ITPR3 Inositol 1,4,5-trisphosphate receptor type 3, Sus scrofa

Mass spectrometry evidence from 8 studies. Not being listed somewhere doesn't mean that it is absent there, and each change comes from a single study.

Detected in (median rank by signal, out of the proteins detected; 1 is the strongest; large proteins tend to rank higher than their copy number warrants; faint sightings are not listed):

anterior pituitary cells: #90 of 6400 (1 study)
breast: #300 of 2200 (1 study)
endometrium: #500 of 5100 (1 study)
stomach fundus: #340 of 2400 (1 study)
pancreatic ductal organoids: #1000 of 8300 (1 study)
cecum: #820 of 3500 (1 study)
stomach pylorus: #770 of 3000 (1 study)
proximal colon: #960 of 3500 (1 study)
distal colon: #1100 of 3200 (1 study)
IPEC-J2 cells (Sus scrofa with Salmonella enterica): #1300 of 2100 (1 study)
IPEC-J2 cells: #1400 of 2000 (1 study)
ileum: #1900 of 3300 (1 study)
pituitary gland: #3100 of 6400 (1 study)
lung: #3600 of 6100 (1 study)

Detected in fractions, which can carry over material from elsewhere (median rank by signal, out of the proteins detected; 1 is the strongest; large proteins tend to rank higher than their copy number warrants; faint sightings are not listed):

breast, decellularized extracellular matrix: #240 of 1300 (1 study)